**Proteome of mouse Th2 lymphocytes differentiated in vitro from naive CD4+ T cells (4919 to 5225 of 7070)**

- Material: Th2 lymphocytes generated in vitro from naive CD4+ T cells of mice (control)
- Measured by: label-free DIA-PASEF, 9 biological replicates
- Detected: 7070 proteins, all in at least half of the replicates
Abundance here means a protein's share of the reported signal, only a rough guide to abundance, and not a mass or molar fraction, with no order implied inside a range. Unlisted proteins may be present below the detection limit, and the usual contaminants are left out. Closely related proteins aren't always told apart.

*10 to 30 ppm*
Gene	Accession	Protein name
0610009B22Rik	Q8R3W2	RIKEN cDNA 0610009B22 gene
2700097O09Rik	Q6PGK3	RIKEN cDNA 2700097O09 gene
Aamdc	D3YZD8	Mth938 domain-containing protein
Abhd14b	E9QN99	Abhydrolase domain containing 14b
Abitram	F6ZCU9	Protein Abitram
Abracl	A0A1W2P7X0	Costars family protein ABRACL
Acad8	A0A0R4J0P1	Isobutyryl-CoA dehydrogenase, mitochondrial
Aftph	Q80WT5	Aftiphilin
Apoo	Q9DCZ4	MICOS complex subunit Mic26
Arhgap31	A6X8Z5	Rho GTPase-activating protein 31
Arnt	Q8CEC2	Aryl hydrocarbon receptor nuclear translocator
Asf1b	Q9DAP7	Histone chaperone ASF1B
Atf2	P16951	Cyclic AMP-dependent transcription factor ATF-2
Atg101	Q9D8Z6	Autophagy-related protein 101
Atg13	Q91YI1	Autophagy-related protein 13
Atox1	O08997	Copper transport protein ATOX1
Atpaf1	H3BLL2	ATP synthase mitochondrial F1 complex assembly factor 1
Atrip	E9Q6L5	ATR-interacting protein
Atxn1	J3QPR1	Ataxin-1
Aven	A2AGL5	Cell death regulator Aven
Bard1	O70445	BRCA1-associated RING domain protein 1
Bcl7b	D3YYL1	B-cell CLL/lymphoma 7 protein family member C
Bpnt2	Q80V26	Golgi-resident adenosine 3',5'-bisphosphate 3'-phosphatase
Brf1	G3X8S2	Transcription factor IIIB 90 kDa subunit
Brip1	Q5SXJ3	Fanconi anemia group J protein homolog
Ccdc88c	Q6VGS5	Protein Daple
Cd200	E9PZI9	OX-2 membrane glycoprotein
Cdca7l	Q922M5	Cell division cycle-associated 7-like protein
Cdkn1a	P39689	Cyclin-dependent kinase inhibitor 1
Cenph	Q9QYM8	Centromere protein H
Cenpq	A0A1I7Q4A6	Centromere protein Q
Cep128	Q8BI22	Centrosomal protein of 128 kDa
Cep170b	B9EIX2	Centrosomal protein of 170 kDa protein B
Cep43	Q66JX5	Centrosomal protein 43
Cfap298	Q8BL95	Cilia- and flagella-associated protein 298
Cgas	Q8C6L5	Cyclic GMP-AMP synthase
Clcn5	Q9WVD4	H(+)/Cl(-) exchange transporter 5
Clk1	P22518	Dual specificity protein kinase CLK1
Clpp	O88696	ATP-dependent Clp protease proteolytic subunit, mitochondrial
Clspn	Q80YR7	Claspin
Cnpy3	Q9DAU1	Protein canopy homolog 3
Coa3	Q9D2R6	Cytochrome c oxidase assembly factor 3 homolog, mitochondrial
Coa6	Q8BGD8	Cytochrome c oxidase assembly factor 6 homolog
Coil	E9Q284	Coilin
Commd10	A0A3Q4EII3	COMM domain-containing protein 10
Commd3	Q63829	COMM domain-containing protein 3
Coq3	Q8BMS4	Ubiquinone biosynthesis O-methyltransferase, mitochondrial
Coq8b	E9QLB8	Atypical kinase COQ8B, mitochondrial
Cradd	O88843	Death domain-containing protein CRADD
Crem	D3Z326	Cyclic AMP-responsive element-binding protein 1
Csad	A0A2R8VHX0	Cysteine sulfinic acid decarboxylase
Ctla4	P09793	Cytotoxic T-lymphocyte protein 4
Daam1	Q8BPM0	Disheveled-associated activator of morphogenesis 1
Dapp1	Q9QXT1	Dual adapter for phosphotyrosine and 3-phosphotyrosine and 3-phosphoinositide
Dclk2	A0A0A6YWI6	Serine/threonine-protein kinase DCLK2
Dcun1d2	A0A0N4SW97	DCN1-like protein 2
Ddx11	Q6AXC6	ATP-dependent DNA helicase DDX11
Degs1	O09005	Sphingolipid delta(4)-desaturase DES1
Dgkd	E9PUQ8	Diacylglycerol kinase delta
Dlg3	A2BEE9	Disks large homolog 1
Dlgap4	B1AZP2	Disks large-associated protein 4
Dnaja4	Q9JMC3	DnaJ homolog subfamily A member 4
Dnajc5	A2AUE1	DnaJ homolog subfamily C member 5
Dnttip1	Q99LB0	Deoxynucleotidyltransferase terminal-interacting protein 1
Dpcd	Q8BPA8	Protein DPCD
Dph1	Q5NCQ5	2-(3-amino-3-carboxypropyl)histidine synthase subunit 1
Dus1l	B1ATU5	tRNA-dihydrouridine(16/17) synthase
Ears2	Q9CXJ1	Nondiscriminating glutamyl-tRNA synthetase EARS2, mitochondrial
Elf4	Q9Z2U4	ETS-related transcription factor Elf-4
Elovl1	Q9JLJ5	Very long chain fatty acid elongase 1
Endog	O08600	Endonuclease G, mitochondrial
Entpd5	Q3TQC7	Ectonucleoside triphosphate diphosphohydrolase 5
Eral1	Q9CZU4	GTPase Era, mitochondrial
Etnk1	A0A0N4SV10	Ethanolamine kinase 1
Fadd	Q61160	FAS-associated death domain protein
Fah	P35505	Fumarylacetoacetase
Fam193a	M0QWZ1	Protein FAM193A
Fam234a	F6SQM4	Protein FAM234A
Fam76a	Q922G2	Protein FAM76A
Fbln2	P37889	Fibulin-2
Fbrs	A0A1N9PTV1	Fibrosin
Fbxo22	Q78JE5	F-box only protein 22
Fbxo30	Q8BJL1	F-box only protein 30
Fbxo45	Q8K3B1	F-box/SPRY domain-containing protein 1
Foxo1	Q9R1E0	Forkhead box protein O1
Foxo3	H3BKE2	Forkhead box protein O3
Fra10ac1	Q8BP78	Protein FRA10AC1 homolog
Fuca1	Q99LJ1	Tissue alpha-L-fucosidase
Fxn	O35943	Frataxin, mitochondrial
Fyttd1	Q91Z49	UAP56-interacting factor
Gabarapl1	Q8R3R8	Gamma-aminobutyric acid receptor-associated protein-like 1
Gimap6	Q8K349	GTPase IMAP family member 6
Gng12	A0A0N4SVT3	Guanine nucleotide-binding protein G(I)/G(S)/G(O) subunit gamma-12
Gnptab	Q69ZN6	N-acetylglucosamine-1-phosphotransferase subunits alpha/beta
Golph3l	H3BJ07	Golgi phosphoprotein 3-like
Grcc10	O35127	Protein C10
Grsf1	Q8C5Q4	G-rich sequence factor 1
Gtf2h3	Q8VD76	General transcription factor IIH subunit 3
Gtf2h4	O70422	General transcription factor IIH subunit 4
Hmgcr	F2Z470	3-hydroxy-3-methylglutaryl-coenzyme A reductase
Hmox1	P14901	Heme oxygenase 1
Hras	Q61411	GTPase HRas
Iba57	Q8CAK1	Iron-sulfur cluster assembly factor IBA57, mitochondrial
Ift140	E9PY46	Intraflagellar transport protein 140 homolog
Impact	O55091	Protein IMPACT
Inpp1	P49442	Inositol polyphosphate 1-phosphatase
Inpp5f	Q8CDA1	Phosphatidylinositide phosphatase SAC2
Inpp5k	Q8C5L6	Inositol polyphosphate 5-phosphatase K
Ireb2	Q811J3	Iron-responsive element-binding protein 2
Isoc2a	P85094	Isochorismatase domain-containing protein 2A
Itm2a	Q61500	Integral membrane protein 2A
Itpripl1	A2ASA8	Inositol 1,4,5-trisphosphate receptor-interacting protein-like 1
Jarid2	Q62315	Protein Jumonji
Jcad	Q5DTX6	Junctional cadherin 5-associated protein
Kansl3	A2RSY1	KAT8 regulatory NSL complex subunit 3
Kat5	A0A494BAP7	Histone acetyltransferase KAT5
Kctd10	F8WGQ9	BTB/POZ domain-containing adapter for CUL3-mediated RhoA degradation protein 3
Khnyn	Q80U38	Protein KHNYN
Kiaa0319l	Q8K135	Dyslexia-associated protein KIAA0319-like protein
Kif1b	A0A5F8MPF0	Kinesin-like protein KIF1C
Kif1c	E9Q9B0	Kinesin-like protein KIF1C
L2hgdh	Q91YP0	L-2-hydroxyglutarate dehydrogenase, mitochondrial
Llgl1	A0A0R4J0S4	Lethal(2) giant larvae protein homolog 1
Lmtk2	Q3TYD6	Serine/threonine-protein kinase LMTK2
Lyset	Q8BH26	Lysosomal enzyme trafficking factor
Lyst	G5E8Q0	Lysosomal-trafficking regulator
Map3k2	G5E8L8	Mitogen-activated protein kinase kinase kinase 2
Maskbp3	F6RUI8	Multiple ankyrin repeats single KH domain binding protein 3
Mbd1	A0A0R4J159	Methyl-CpG-binding domain protein 1
Mbp	P04370	Myelin basic protein
Mdp1	Q9D967	Magnesium-dependent phosphatase 1
Med20	Q9R0X0	Mediator of RNA polymerase II transcription subunit 20
Med4	Q9CQA5	Mediator of RNA polymerase II transcription subunit 4
Med6	A0A0R4IZX3	Mediator of RNA polymerase II transcription subunit 6
Med8	Q9D7W5	Mediator of RNA polymerase II transcription subunit 8
Mef2d	E9Q5E0	Myocyte-specific enhancer factor 2D
Men1	A0A0R4J1I3	Menin
Mettl14	G3UYS3	N6-adenosine-methyltransferase non-catalytic subunit
Mettl6	A0A2I3BRX7	tRNA N(3)-methylcytidine methyltransferase METTL6
Mfsd6	D3Z183	Major facilitator superfamily domain containing 6
Mgmt	P26187	Methylated-DNA--protein-cysteine methyltransferase
Mib1	Q80SY4	E3 ubiquitin-protein ligase MIB1
Micu2	Q8CD10	Calcium uptake protein 2, mitochondrial
Mindy3	Q9CV28	Ubiquitin carboxyl-terminal hydrolase MINDY-3
Minpp1	Q9Z2L6	Multiple inositol polyphosphate phosphatase 1
Mmtag2	Q99LX5	Multiple myeloma tumor-associated protein 2 homolog
Mpg	Q04841	DNA-3-methyladenine glycosylase
Mprip	P97434	Myosin phosphatase Rho-interacting protein
Mrm3	Q5ND52	rRNA methyltransferase 3, mitochondrial
Mrpl30	Q9D7N6	Large ribosomal subunit protein uL30m
Mrpl34	Q99N91	Large ribosomal subunit protein bL34m
Mrpl35	Q9CQL6	Large ribosomal subunit protein bL35m
Mrpl48	A0A140LHT6	39S ribosomal protein L48, mitochondrial
Mrpl55	Q9CZ83	Large ribosomal subunit protein mL55
Mrps10	E9QJS0	28S ribosomal protein S10, mitochondrial
Msl1	Q6PDM1	Male-specific lethal 1 homolog
Mtfr1l	D3YW54	Mitochondrial fission regulator 1-like
Mtif3	Q9CZD5	Translation initiation factor IF-3, mitochondrial
Mtmr14	Q8VEL2	Phosphatidylinositol-3,5-bisphosphate 3-phosphatase MTMR14
Mtnd5	P03921	NADH-ubiquinone oxidoreductase chain 5
Mtrf1l	Q8BJU9	Peptide chain release factor 1-like, mitochondrial
Mtrr	A0A0R4J0G9	Methionine synthase reductase
Myh2	G3UW82	Myosin-2
N4bp2l2	Q8JZS6	NEDD4-binding protein 2-like 2
Naa20	P61600	N-alpha-acetyltransferase 20
Nab2	Q61127	NGFI-A-binding protein 2
Nat9	Q3UG98	Alpha/beta-tubulin-N-acetyltransferase 9
Nav1	A0A589P973	Neuron navigator 1
Ncs1	Q8BNY6	Neuronal calcium sensor 1
Ndfip1	A0A494B9F5	NEDD4 family-interacting protein 1
Ndst1	Q3UHN9	Bifunctional heparan sulfate N-deacetylase/N-sulfotransferase 1
Ndufa8	Q9DCJ5	NADH dehydrogenase [ubiquinone] 1 alpha subcomplex subunit 8
Ndufab1	F6ZFT1	Acyl carrier protein, mitochondrial
Ndufaf3	Q9JKL4	NADH dehydrogenase [ubiquinone] 1 alpha subcomplex assembly factor 3
Ndufb1	P0DN34	NADH dehydrogenase [ubiquinone] 1 beta subcomplex subunit 1
Ndufv2	Q9D6J6	NADH dehydrogenase [ubiquinone] flavoprotein 2, mitochondrial
Nfkbib	Q60778	NF-kappa-B inhibitor beta
Nfxl1	E9Q8I7	Nuclear transcription factor, X-box binding-like 1
Nin	A0A1Y7VNC5	Ninein
Nlrc3	J3QQ49	Protein NLRC3
Nme7	Q9QXL8	Nucleoside diphosphate kinase homolog 7
Nqo2	Q9JI75	Ribosyldihydronicotinamide dehydrogenase [quinone]
Nsun6	Q7TS68	tRNA (cytosine(72)-C(5))-methyltransferase NSUN6
Ntaq1	Q80WB5	Protein N-terminal glutamine amidohydrolase
Nubpl	Q9CWD8	Iron-sulfur cluster transfer protein NUBPL
Nupl2	E9QL43	Nucleoporin like 2
Nxpe3	B9EKK6	Family with sequence similarity 55, member C
Oard1	Q8R5F3	ADP-ribose glycohydrolase OARD1
Osbpl2	Q8BX94	Oxysterol-binding protein-related protein 2
Ovca2	Q9D7E3	Esterase OVCA2
Pag1	Q3U1F9	Phosphoprotein associated with glycosphingolipid-enriched microdomains 1
Pced1b	Q8BGX1	PC-esterase domain-containing protein 1B
Pcgf2	P23798	Polycomb group RING finger protein 2
Pcmtd2	Q8BHD8	Protein-L-isoaspartate O-methyltransferase domain-containing protein 2
Pcyox1	Q9CQF9	Prenylcysteine oxidase 1
Pdhx	Q8BKZ9	Pyruvate dehydrogenase protein X component, mitochondrial
Penk	P22005	Proenkephalin-A
Pex13	Q9D0K1	Peroxisomal membrane protein PEX13
Pgm2l1	Q8CAA7	Glucose 1,6-bisphosphate synthase
Phc3	B7ZNA5	Polyhomeotic-like protein 3
Phykpl	Q8R1K4	5-phosphohydroxy-L-lysine phospho-lyase
Plaat3	Q8R3U1	Phospholipase A and acyltransferase 3
Plcg2	Q8CIH5	1-phosphatidylinositol 4,5-bisphosphate phosphodiesterase gamma-2
Poc5	Q9DBS8	Centrosomal protein POC5
Polr2k	Q63871	DNA-directed RNA polymerases I, II, and III subunit RPABC4
Polr3f	Q921X6	DNA-directed RNA polymerase III subunit RPC6
Ppm1d	Q9QZ67	Protein phosphatase 1D
Ppm1f	Q8CGA0	Protein phosphatase 1F
Ppp3r1	Q63810	Calcineurin subunit B type 1
Prkrip1	Q9CWV6	PRKR-interacting protein 1
Prnp	P04925	Major prion protein
Psmd10	Q9Z2X2	26S proteasome non-ATPase regulatory subunit 10
Ptpn12	P35831	Tyrosine-protein phosphatase non-receptor type 12
Pusl1	A2ADA5	tRNA pseudouridine synthase-like 1
Qpctl	Q8BH73	Glutaminyl-peptide cyclotransferase-like protein
Qrsl1	Q9CZN8	Glutamyl-tRNA(Gln) amidotransferase subunit A, mitochondrial
Rap2a	Q80ZJ1	Ras-related protein Rap-2a
Raph1	F2Z3U3	Ras association (RalGDS/AF-6) and pleckstrin homology domains 1
Rasgrp4	E0CZ06	RAS guanyl-releasing protein 4
Rbfa	Q6P3B9	Putative ribosome-binding factor A, mitochondrial
Rbm42	Q91V81	RNA-binding protein 42
Rcbtb1	A0A0R4J025	RCC1 and BTB domain-containing protein 1
Repin1	A0A0R3P9D3	Replication initiator 1
Rexo1	Q7TT28	RNA exonuclease 1 homolog
Rfx3	G5E890	MHC class II regulatory factor RFX1
Rilpl1	Q9JJC6	RILP-like protein 1
Ring1	O35730	E3 ubiquitin-protein ligase RING1
Rinl	Q80UW3	Ras and Rab interactor-like protein
Rint1	Q8BZ36	RAD50-interacting protein 1
Rlim	Q9WTV7	E3 ubiquitin-protein ligase RLIM
Rnf128	Q9D304	E3 ubiquitin-protein ligase RNF128
Rnf214	Q8BFU3	RING finger protein 214
Rtn4ip1	A0A0R4J0S3	Reticulon-4-interacting protein 1, mitochondrial
Rufy1	Q8BIJ7	RUN and FYVE domain-containing protein 1
Rwdd1	Q9CQK7	RWD domain-containing protein 1
Rwdd4	Q9CPR1	RWD domain-containing protein 4
Saal1	Q9D2C2	Protein SAAL1
Saraf	A0A0R4J0D1	Store-operated calcium entry-associated regulatory factor
Scarb1	Q61009	Scavenger receptor class B member 1
Secisbp2	Q3U1C4	Selenocysteine insertion sequence-binding protein 2
Selenos	A0A0U1RP62	Selenoprotein S
Sema4a	Q62178	Semaphorin-4A
Sgo2a	Q7TSY8	Shugoshin 2A
Sh2d2a	Q9QXK9	SH2 domain-containing protein 2A
Sike1	Q9CPR7	Suppressor of IKBKE 1
Slc12a7	Q9WVL3	Solute carrier family 12 member 7
Slc1a4	O35874	Neutral amino acid transporter A
Slc25a19	Q9DAM5	Mitochondrial thiamine pyrophosphate carrier
Slc25a32	Q3T9D8	Mitochondrial folate transporter/carrier
Slc30a6	J3QMX8	Zinc transporter 6
Slc35b1	P97858	Solute carrier family 35 member B1
Slc9a1	Q61165	Sodium/hydrogen exchanger 1
Smad1	P70340	Mothers against decapentaplegic homolog 1
Smg6	P61406	Telomerase-binding protein EST1A
Smn1	P97801	Survival motor neuron protein
Smpd2	O70572	Sphingomyelin phosphodiesterase 2
Sp3	O70494	Transcription factor Sp3
Spata13	E0CYU0	Spermatogenesis-associated protein 13
Sra1	Q80VJ2	Steroid receptor RNA activator 1
Stam	P70297	Signal transducing adapter molecule 1
Stk16	A0A087WQT0	Serine/threonine-protein kinase 16
Stx16	F6X4N5	Syntaxin-16
Stx17	Q9D0I4	Syntaxin-17
Supt4h1a	P63271	Transcription elongation factor SPT4-A
Synj2	D3YZB2	Synaptojanin-2
Sytl2	A0A5F8MPH5	Synaptotagmin-like protein 2
Tada2b	D3Z4Z0	Transcriptional adapter
Taf10	Q8K0H5	Transcription initiation factor TFIID subunit 10
Taf3	A2ASY0	Transcription initiation factor TFIID subunit 3
Taf9b	A2AP82	Transcription initiation factor TFIID subunit 9
Tet3	A0A5K1VVP6	Methylcytosine dioxygenase TET3
Tfap4	Q9JIZ5	Activator protein 4
Tgfbr2	Q62312	TGF-beta receptor type-2
Tjp3	Q921G9	Tight junction protein ZO-3
Tle5	P63002	TLE family member 5
Tmem131	O70472	Transmembrane protein 131
Tmem192	A0A1B0GS44	Transmembrane protein 192
Tmub1	A0A571BDL1	Transmembrane and ubiquitin-like domain-containing protein 1
Tmx2	Q9D710	Thioredoxin-related transmembrane protein 2
Tnfrsf1b	P25119	Tumor necrosis factor receptor superfamily member 1B
Tnk2	A0A0R4J1L0	Activated CDC42 kinase 1
Tprn	A2AI08	Taperin
Tpst2	O88856	Protein-tyrosine sulfotransferase 2
Tram2	Q924Z5	Translocating chain-associated membrane protein 2
Trim65	Q8BFW4	E3 ubiquitin-protein ligase TRIM65
Tti1	Q91V83	TELO2-interacting protein 1 homolog
Tulp3	O88413	Tubby-related protein 3
Txndc11	Q8K2W3	Thioredoxin domain-containing protein 11
Ube2f	Q9CY34	NEDD8-conjugating enzyme UBE2F
Ube2q2	D3Z647	Ubiquitin-conjugating enzyme E2 Q2
Ube2r2	Q6ZWZ2	Ubiquitin-conjugating enzyme E2 R2
Ube2s	A0A0U1RQ37	Ubiquitin-conjugating enzyme E2 S
Ube2t	Q9CQ37	Ubiquitin-conjugating enzyme E2 T
Vamp7	P70280	Vesicle-associated membrane protein 7
Vezt	D3Z4E6	Vezatin
Vps72	Q62481	Vacuolar protein sorting-associated protein 72 homolog
Wipi2	D3YWK1	WD repeat domain phosphoinositide-interacting protein 2
Xpc	A0A0U1RP06	DNA repair protein complementing XP-C cells homolog
Yju2	Q9D6J3	Splicing factor YJU2
Zbtb1	Q91VL9	Zinc finger and BTB domain-containing protein 1
Zcchc4	Q8BKW4	rRNA N(6)-adenosine-methyltransferase ZCCHC4
Zdhhc20	Q5Y5T1	Palmitoyltransferase ZDHHC20
Zdhhc21	Q9D270	Palmitoyltransferase ZDHHC21
Zmynd11	D3YY86	Zinc finger MYND domain-containing protein 11
Znf574	Q8BY46	Zinc finger protein 574
Znhit3	Q9CQK1	Zinc finger HIT domain-containing protein 3
Zrsr2	B1B0E8	U2 small nuclear ribonucleoprotein auxiliary factor 35 kDa subunit-related protein 2